SPPL2A (Uncharacterized protein) in Gallus gallus [A0A1D5PMK3]

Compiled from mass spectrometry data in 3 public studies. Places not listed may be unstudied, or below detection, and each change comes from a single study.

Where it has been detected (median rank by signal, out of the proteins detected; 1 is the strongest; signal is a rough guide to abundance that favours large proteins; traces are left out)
  midbrain — #2500 of 5800 (1 study)
  bursa of Fabricius (Gallus gallus with Reticuloendotheliosis virus) — #3200 of 5600 (1 study)

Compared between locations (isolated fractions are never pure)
  migrasomes (collagen) vs cell body, in Gallus gallus embryo cells: 2.9x higher (n=3)
  migrasomes (trypsin) vs cell body, in Gallus gallus embryo cells: 2.6x higher (n=2)